# THNSL1 – Threonine synthase like 1 in Oryctolagus cuniculus

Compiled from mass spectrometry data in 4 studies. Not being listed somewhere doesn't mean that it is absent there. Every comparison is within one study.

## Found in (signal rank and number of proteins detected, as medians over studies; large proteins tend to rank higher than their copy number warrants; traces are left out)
liver | no. 490 of 800 (3 studies, 470 to 630)
liver (Oryctolagus cuniculus with Rabbit haemorrhagic disease virus) | no. 600 of 1200 (1 study)
heart left ventricle | no. 1800 of 4300 (1 study)